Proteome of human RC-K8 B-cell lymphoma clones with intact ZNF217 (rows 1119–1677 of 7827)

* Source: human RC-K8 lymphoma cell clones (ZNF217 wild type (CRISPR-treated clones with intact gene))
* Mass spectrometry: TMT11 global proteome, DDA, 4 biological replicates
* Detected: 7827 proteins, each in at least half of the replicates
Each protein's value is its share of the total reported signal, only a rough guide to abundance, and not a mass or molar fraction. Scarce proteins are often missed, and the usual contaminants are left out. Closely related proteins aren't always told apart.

1119. ELAVL1 [250 ppm]
1120. CCDC124 [250 ppm]
1121. MVD [240 ppm]
1122. DNAJA3 [240 ppm]
1123. ARPC5 [240 ppm]
1124. ZMYND8 [240 ppm]
1125. HNRNPH1 [240 ppm]
1126. KIF2C [240 ppm]
1127. RBBP4 [240 ppm]
1128. ATP6V1E1 [240 ppm]
1129. POLDIP3 [240 ppm]
1130. RBM6 [240 ppm]
1131. URB1 [240 ppm]
1132. CD74 [240 ppm]
1133. ATP1B1 [240 ppm]
1134. NKRF [240 ppm]
1135. TUBGCP2 [240 ppm]
1136. GAK [240 ppm]
1137. TERF2IP [240 ppm]
1138. DNAJB1 [240 ppm]
1139. ITPR1 [240 ppm]
1140. MTHFD2 [240 ppm]
1141. CLINT1 [240 ppm]
1142. VPS4B [240 ppm]
1143. RNPEP [240 ppm]
1144. DLST [240 ppm]
1145. PARN [240 ppm]
1146. UTP15 [240 ppm]
1147. CHERP [240 ppm]
1148. ZNF622 [240 ppm]
1149. ZZEF1 [240 ppm]
1150. PMS2 [240 ppm]
1151. RPL19 [240 ppm]
1152. PPAT [240 ppm]
1153. NVL [240 ppm]
1154. ATXN10 [240 ppm]
1155. RPL18 [240 ppm]
1156. NDUFAF2 [240 ppm]
1157. TUBG1/TUBG2 [240 ppm]
1158. ZC3H14 [240 ppm]
1159. CDK1 [240 ppm]
1160. NFXL1 [240 ppm]
1161. ILK [240 ppm]
1162. TRIM56 [240 ppm]
1163. PUM3 [240 ppm]
1164. BAG6 [240 ppm]
1165. NAPG [240 ppm]
1166. RPS10 [240 ppm]
1167. EML4 [240 ppm]
1168. FAF1 [240 ppm]
1169. RASA4/RASA4B [240 ppm]
1170. API5 [240 ppm]
1171. WDR3 [240 ppm]
1172. IMPA1 [240 ppm]
1173. EIF2AK2 [240 ppm]
1174. XPO7 [240 ppm]
1175. PRKAR2A [240 ppm]
1176. SARS1 [240 ppm]
1177. PCF11 [240 ppm]
1178. GPKOW [240 ppm]
1179. MTUS2 [240 ppm]
1180. EDF1 [240 ppm]
1181. POP1 [240 ppm]
1182. TXLNG [240 ppm]
1183. VPS35 [240 ppm]
1184. GOLGA5 [240 ppm]
1185. INTS1 [240 ppm]
1186. CEP135 [230 ppm]
1187. FDXR [230 ppm]
1188. SNRNP70 [230 ppm]
1189. SSBP1 [230 ppm]
1190. SH3GL1 [230 ppm]
1191. TRMT10C [230 ppm]
1192. PRDM2 [230 ppm]
1193. UQCRC1 [230 ppm]
1194. MDH1 [230 ppm]
1195. ARID2 [230 ppm]
1196. CWF19L1 [230 ppm]
1197. RPN2 [230 ppm]
1198. NUP133 [230 ppm]
1199. LAS1L [230 ppm]
1200. KPNA2 [230 ppm]
1201. KDM2B [230 ppm]
1202. EIF2B2 [230 ppm]
1203. UBXN1 [230 ppm]
1204. CTCF [230 ppm]
1205. RPRD2 [230 ppm]
1206. USP8 [230 ppm]
1207. TANK [230 ppm]
1208. AATF [230 ppm]
1209. NMD3 [230 ppm]
1210. SHMT1 [230 ppm]
1211. SMG1 [230 ppm]
1212. CLASP1 [230 ppm]
1213. RPL28 [230 ppm]
1214. ZMYM2 [230 ppm]
1215. PFDN2 [230 ppm]
1216. SEC13 [230 ppm]
1217. KIF2A [230 ppm]
1218. NDUFS2 [230 ppm]
1219. PPWD1 [230 ppm]
1220. SIPA1L1 [230 ppm]
1221. LZIC [230 ppm]
1222. CREBBP [230 ppm]
1223. RAC1 [230 ppm]
1224. GTF3C5 [230 ppm]
1225. CPSF1 [230 ppm]
1226. ATAD5 [230 ppm]
1227. RPL21 [230 ppm]
1228. PALS2 [230 ppm]
1229. DNAJC11 [230 ppm]
1230. RPL27 [230 ppm]
1231. RASAL3 [230 ppm]
1232. HSD17B12 [230 ppm]
1233. YWHAH [230 ppm]
1234. CENPE [230 ppm]
1235. SRBD1 [230 ppm]
1236. SBDS [230 ppm]
1237. UFL1 [230 ppm]
1238. NSD2 [230 ppm]
1239. ADSS2 [230 ppm]
1240. CPT2 [230 ppm]
1241. RAP1B/RAP1BL [230 ppm]
1242. MAT2B [230 ppm]
1243. KIF20B [230 ppm]
1244. HSDL2 [230 ppm]
1245. ERBIN [230 ppm]
1246. SRI [230 ppm]
1247. SCAF11 [220 ppm]
1248. LYPLA2 [220 ppm]
1249. RSBN1L [220 ppm]
1250. UQCRFS1/UQCRFS1P1 [220 ppm]
1251. PPP6R1 [220 ppm]
1252. EIF4A3 [220 ppm]
1253. JAK1 [220 ppm]
1254. MRPS9 [220 ppm]
1255. TRNT1 [220 ppm]
1256. TAOK3 [220 ppm]
1257. RACK1 [220 ppm]
1258. RBMX [220 ppm]
1259. PTPN23 [220 ppm]
1260. SUPV3L1 [220 ppm]
1261. ANLN [220 ppm]
1262. GRB2 [220 ppm]
1263. UGP2 [220 ppm]
1264. UBQLN1 [220 ppm]
1265. SEL1L [220 ppm]
1266. LARP7 [220 ppm]
1267. COTL1 [220 ppm]
1268. ERP44 [220 ppm]
1269. PDHX [220 ppm]
1270. RNH1 [220 ppm]
1271. BRD8 [220 ppm]
1272. CA2 [220 ppm]
1273. SH3GLB2 [220 ppm]
1274. EIF1 [220 ppm]
1275. XPC [220 ppm]
1276. BAZ2A [220 ppm]
1277. HTT [220 ppm]
1278. MAP1S [220 ppm]
1279. HMGB3 [220 ppm]
1280. TMED10 [220 ppm]
1281. IWS1 [220 ppm]
1282. EP400 [220 ppm]
1283. TBCE [220 ppm]
1284. CNP [220 ppm]
1285. DHX36 [220 ppm]
1286. CLIC1 [220 ppm]
1287. GRK2 [220 ppm]
1288. DHFR [220 ppm]
1289. XAB2 [220 ppm]
1290. SDHB [220 ppm]
1291. OSBPL8 [220 ppm]
1292. MYL6 [220 ppm]
1293. BRD3 [220 ppm]
1294. KRR1 [220 ppm]
1295. SOD1 [220 ppm]
1296. ARHGAP30 [220 ppm]
1297. SDAD1 [220 ppm]
1298. DDX56 [220 ppm]
1299. NOL6 [220 ppm]
1300. HOOK3 [220 ppm]
1301. PPIH [220 ppm]
1302. TXNL1 [220 ppm]
1303. SRSF7 [220 ppm]
1304. CEP97 [220 ppm]
1305. PSMA2 [220 ppm]
1306. BCCIP [220 ppm]
1307. PHB2 [220 ppm]
1308. CPSF2 [220 ppm]
1309. ANXA2/ANXA2P2 [220 ppm]
1310. SCYL2 [220 ppm]
1311. ANP32B [220 ppm]
1312. CYC1 [220 ppm]
1313. TMOD3 [220 ppm]
1314. RNF31 [220 ppm]
1315. SNRPA1 [220 ppm]
1316. RABEP1 [220 ppm]
1317. EIF2B1 [220 ppm]
1318. ABLIM1 [220 ppm]
1319. AKAP11 [220 ppm]
1320. ACOT7 [220 ppm]
1321. CAPZA1 [220 ppm]
1322. HERC2 [210 ppm]
1323. OGFOD1 [210 ppm]
1324. CIAPIN1 [210 ppm]
1325. FERMT3 [210 ppm]
1326. TOMM34 [210 ppm]
1327. TOMM40 [210 ppm]
1328. SLC25A24 [210 ppm]
1329. PLCB3 [210 ppm]
1330. RLIG1 [210 ppm]
1331. CHDH [210 ppm]
1332. NAPA [210 ppm]
1333. CYB5R3 [210 ppm]
1334. PIK3C3 [210 ppm]
1335. IPO4 [210 ppm]
1336. BRD7 [210 ppm]
1337. SAMM50 [210 ppm]
1338. HEATR5B [210 ppm]
1339. CETN2 [210 ppm]
1340. ASMTL [210 ppm]
1341. CHD1 [210 ppm]
1342. CPSF3 [210 ppm]
1343. HMBS [210 ppm]
1344. PLPBP [210 ppm]
1345. TBCA [210 ppm]
1346. RNASEH2B [210 ppm]
1347. KNOP1 [210 ppm]
1348. CMTR1 [210 ppm]
1349. GATAD2B [210 ppm]
1350. PRPF31 [210 ppm]
1351. BZW1 [210 ppm]
1352. PYCR1 [210 ppm]
1353. TTF2 [210 ppm]
1354. NEK9 [210 ppm]
1355. PIN1 [210 ppm]
1356. LUZP1 [210 ppm]
1357. NUP160 [210 ppm]
1358. DHX37 [210 ppm]
1359. KPNA3 [210 ppm]
1360. IRGQ [210 ppm]
1361. TNRC6A [210 ppm]
1362. CUL5 [210 ppm]
1363. NXF1 [210 ppm]
1364. DDX31 [210 ppm]
1365. PCMT1 [210 ppm]
1366. NUP54 [210 ppm]
1367. HTATSF1 [210 ppm]
1368. POLE [210 ppm]
1369. FAM98B [210 ppm]
1370. PCBP2 [210 ppm]
1371. RTF1 [210 ppm]
1372. GNL1 [210 ppm]
1373. CAMK4 [210 ppm]
1374. SMARCD1 [210 ppm]
1375. ACAT2 [210 ppm]
1376. RIOX2 [210 ppm]
1377. CRKL [210 ppm]
1378. CDV3 [210 ppm]
1379. ZMYM3 [210 ppm]
1380. H2AZ2/H2AZ1 [210 ppm]
1381. CDC42 [210 ppm]
1382. INTS3 [210 ppm]
1383. MCM3AP [210 ppm]
1384. ERCC6L [210 ppm]
1385. EIF2B3 [210 ppm]
1386. RRM2 [210 ppm]
1387. PLEK [210 ppm]
1388. CHAMP1 [210 ppm]
1389. ACADSB [210 ppm]
1390. PAFAH1B1 [210 ppm]
1391. USP48 [210 ppm]
1392. CAMK2D [200 ppm]
1393. HMOX2 [200 ppm]
1394. INCENP [200 ppm]
1395. NDUFAB1 [200 ppm]
1396. NDUFB10 [200 ppm]
1397. TNRC18 [200 ppm]
1398. MTHFD1L [200 ppm]
1399. DECR1 [200 ppm]
1400. NT5C3A [200 ppm]
1401. KDM5C [200 ppm]
1402. ARHGAP4 [200 ppm]
1403. DBN1 [200 ppm]
1404. KNL1 [200 ppm]
1405. CAPN2 [200 ppm]
1406. ZC3H18 [200 ppm]
1407. SCAF4 [200 ppm]
1408. ATP2B4 [200 ppm]
1409. TCF20 [200 ppm]
1410. TBC1D13 [200 ppm]
1411. FTL [200 ppm]
1412. CKAP2 [200 ppm]
1413. ATP5PO [200 ppm]
1414. SLMAP [200 ppm]
1415. RBM14 [200 ppm]
1416. REXO4 [200 ppm]
1417. FAM3C [200 ppm]
1418. PRIM2 [200 ppm]
1419. SRRM1 [200 ppm]
1420. ACOT1/ACOT2 [200 ppm]
1421. YWHAB [200 ppm]
1422. TASOR [200 ppm]
1423. SKIC2 [200 ppm]
1424. POLR1B [200 ppm]
1425. TFAM [200 ppm]
1426. BPNT1 [200 ppm]
1427. ITPR2 [200 ppm]
1428. ECHS1 [200 ppm]
1429. PES1 [200 ppm]
1430. THUMPD3 [200 ppm]
1431. SUCLG2 [200 ppm]
1432. CBR3 [200 ppm]
1433. RRP15 [200 ppm]
1434. CEP131 [200 ppm]
1435. CARM1 [200 ppm]
1436. H2AX [200 ppm]
1437. NCAPD3 [200 ppm]
1438. MRPS31 [200 ppm]
1439. SNX3 [200 ppm]
1440. NFRKB [200 ppm]
1441. RBM34 [200 ppm]
1442. DPF2 [200 ppm]
1443. PSMD14 [200 ppm]
1444. RABGGTA [200 ppm]
1445. OTULIN [200 ppm]
1446. ARHGAP45 [200 ppm]
1447. RPL14 [200 ppm]
1448. LRRC40 [200 ppm]
1449. SRP19 [200 ppm]
1450. CSNK2B [200 ppm]
1451. ACACA [200 ppm]
1452. OBI1 [200 ppm]
1453. STXBP2 [200 ppm]
1454. ATP6V1B2 [200 ppm]
1455. SPAG7 [200 ppm]
1456. FAM50A [200 ppm]
1457. GPATCH8 [200 ppm]
1458. UGDH [200 ppm]
1459. RAP1GDS1 [200 ppm]
1460. MBD3 [200 ppm]
1461. VAPB [200 ppm]
1462. HECTD4 [200 ppm]
1463. PMPCB [200 ppm]
1464. TATDN1 [190 ppm]
1465. AAR2 [190 ppm]
1466. RBM15 [190 ppm]
1467. CUTA [190 ppm]
1468. GSR [190 ppm]
1469. SEC63 [190 ppm]
1470. WDR36 [190 ppm]
1471. FDFT1 [190 ppm]
1472. SNU13 [190 ppm]
1473. TRMT1 [190 ppm]
1474. RPF2 [190 ppm]
1475. IREB2 [190 ppm]
1476. RAB35 [190 ppm]
1477. CRELD2 [190 ppm]
1478. MRPS22 [190 ppm]
1479. ACSL3 [190 ppm]
1480. MYO9B [190 ppm]
1481. TRAF2 [190 ppm]
1482. ANP32E [190 ppm]
1483. SDF4 [190 ppm]
1484. POLR3D [190 ppm]
1485. CAT [190 ppm]
1486. HDGFL2 [190 ppm]
1487. EXOC8 [190 ppm]
1488. PFDN6 [190 ppm]
1489. TNFAIP2 [190 ppm]
1490. RAPGEF6 [190 ppm]
1491. POLB [190 ppm]
1492. NLN [190 ppm]
1493. IFI16 [190 ppm]
1494. PNPO [190 ppm]
1495. AP3B1 [190 ppm]
1496. HIP1R [190 ppm]
1497. RAD23B [190 ppm]
1498. RNMT [190 ppm]
1499. ADD3 [190 ppm]
1500. SBNO1 [190 ppm]
1501. PUS1 [190 ppm]
1502. MLEC [190 ppm]
1503. UBE4A [190 ppm]
1504. ASAP1 [190 ppm]
1505. HECTD1 [190 ppm]
1506. SEPTIN1 [190 ppm]
1507. RNF214 [190 ppm]
1508. UBXN7 [190 ppm]
1509. SCLY [190 ppm]
1510. CSTF3 [190 ppm]
1511. HELZ2 [190 ppm]
1512. PDIA5 [190 ppm]
1513. TRIM24 [190 ppm]
1514. DYNC1I2 [190 ppm]
1515. ZNF326 [190 ppm]
1516. TRMT6 [190 ppm]
1517. MCMBP [190 ppm]
1518. CC2D1A [190 ppm]
1519. ZC3H7A [190 ppm]
1520. SCP2 [190 ppm]
1521. FNBP4 [190 ppm]
1522. DDX59 [190 ppm]
1523. SEC24A [190 ppm]
1524. FXR1 [190 ppm]
1525. NUDT21 [190 ppm]
1526. FDPS [190 ppm]
1527. USP10 [190 ppm]
1528. AFTPH [190 ppm]
1529. SNX1 [190 ppm]
1530. NFX1 [190 ppm]
1531. RAB1A [190 ppm]
1532. ZNF292 [190 ppm]
1533. FKBP2 [190 ppm]
1534. FSAF1 [190 ppm]
1535. TMED9 [190 ppm]
1536. ARMC6 [190 ppm]
1537. POLR3B [190 ppm]
1538. ILKAP [190 ppm]
1539. MTR [190 ppm]
1540. ZPR1 [190 ppm]
1541. SUZ12 [190 ppm]
1542. LNPEP [190 ppm]
1543. PYCR2 [190 ppm]
1544. SRSF9 [190 ppm]
1545. UFD1 [190 ppm]
1546. TAF4 [190 ppm]
1547. RB1 [190 ppm]
1548. AKNA [190 ppm]
1549. PDCD4 [190 ppm]
1550. NDUFV2 [190 ppm]
1551. CDKAL1 [190 ppm]
1552. LYN [190 ppm]
1553. RPS9 [190 ppm]
1554. NDUFA8 [190 ppm]
1555. INPPL1 [190 ppm]
1556. HEXB [180 ppm]
1557. PSME3IP1 [180 ppm]
1558. APPL1 [180 ppm]
1559. KMT2D [180 ppm]
1560. EHBP1 [180 ppm]
1561. NUP85 [180 ppm]
1562. TTC4 [180 ppm]
1563. N4BP2 [180 ppm]
1564. SPAG5 [180 ppm]
1565. SUCLA2 [180 ppm]
1566. DDOST [180 ppm]
1567. VIRMA [180 ppm]
1568. HSPA14 [180 ppm]
1569. NDUFB6 [180 ppm]
1570. PGP [180 ppm]
1571. ZNF512 [180 ppm]
1572. EIF2A [180 ppm]
1573. RBM33 [180 ppm]
1574. CUL4B [180 ppm]
1575. DAP3 [180 ppm]
1576. EHMT1 [180 ppm]
1577. PRPSAP2 [180 ppm]
1578. ZNF148 [180 ppm]
1579. AQR [180 ppm]
1580. FAM136A [180 ppm]
1581. GOLIM4 [180 ppm]
1582. SLC27A4 [180 ppm]
1583. TM9SF3 [180 ppm]
1584. TRIO [180 ppm]
1585. PPP1R10 [180 ppm]
1586. TUBB4B [180 ppm]
1587. REPIN1 [180 ppm]
1588. RALY [180 ppm]
1589. STAU2 [180 ppm]
1590. EIF3F [180 ppm]
1591. TAX1BP1 [180 ppm]
1592. GTF2F1 [180 ppm]
1593. COG1 [180 ppm]
1594. STOML2 [180 ppm]
1595. UQCRC2 [180 ppm]
1596. FRYL [180 ppm]
1597. UBFD1 [180 ppm]
1598. PGLS [180 ppm]
1599. TAF1 [180 ppm]
1600. NCBP1 [180 ppm]
1601. RFC5 [180 ppm]
1602. EZH2 [180 ppm]
1603. MED12 [180 ppm]
1604. EHMT2 [180 ppm]
1605. NDUFAF4 [180 ppm]
1606. NHERF1 [180 ppm]
1607. ITPA [180 ppm]
1608. YTHDC2 [180 ppm]
1609. GTF2B [180 ppm]
1610. EHD4 [180 ppm]
1611. CIP2A [180 ppm]
1612. PDCD5 [180 ppm]
1613. ATP13A1 [180 ppm]
1614. DENND3 [180 ppm]
1615. RBM22 [180 ppm]
1616. PSMB7 [180 ppm]
1617. PIKFYVE [180 ppm]
1618. ICAM1 [180 ppm]
1619. CTTN [180 ppm]
1620. RPL12 [180 ppm]
1621. SNRPA [180 ppm]
1622. GLMN [180 ppm]
1623. FHOD1 [180 ppm]
1624. WDR44 [180 ppm]
1625. MAGEA9 [180 ppm]
1626. MSH3 [180 ppm]
1627. INTS13 [180 ppm]
1628. NUDT5 [180 ppm]
1629. SRP9 [180 ppm]
1630. SAFB2 [180 ppm]
1631. EMC1 [180 ppm]
1632. NEDD1 [180 ppm]
1633. VDAC3 [180 ppm]
1634. TYMS [180 ppm]
1635. FAM162A [180 ppm]
1636. TRRAP [180 ppm]
1637. ASH2L [180 ppm]
1638. DCAF13 [180 ppm]
1639. COA6 [180 ppm]
1640. SRP14 [180 ppm]
1641. WDR12 [180 ppm]
1642. TIAL1 [180 ppm]
1643. NUDCD3 [180 ppm]
1644. PKN1 [180 ppm]
1645. RDX [180 ppm]
1646. DBI [180 ppm]
1647. L2HGDH [180 ppm]
1648. NUP62 [180 ppm]
1649. CYFIP2 [180 ppm]
1650. TRMT2A [180 ppm]
1651. SAR1A [180 ppm]
1652. ETF1 [180 ppm]
1653. NUP155 [180 ppm]
1654. SNX6 [180 ppm]
1655. PHAX [180 ppm]
1656. LARS2 [180 ppm]
1657. CYB5R2 [180 ppm]
1658. ALDH6A1 [180 ppm]
1659. COMT [180 ppm]
1660. QSOX2 [180 ppm]
1661. PRKCD [180 ppm]
1662. ELOB [180 ppm]
1663. RPA3 [180 ppm]
1664. HSD17B4 [180 ppm]
1665. ZNF644 [180 ppm]
1666. BLM [180 ppm]
1667. NOP16 [180 ppm]
1668. ELF1 [180 ppm]
1669. CHD2 [180 ppm]
1670. SAMD9L [180 ppm]
1671. HDAC1 [180 ppm]
1672. EIF2B4 [180 ppm]
1673. UTP4 [180 ppm]
1674. ALYREF [180 ppm]
1675. H2BC11 [180 ppm]
1676. DLG1 [180 ppm]
1677. BSG [170 ppm]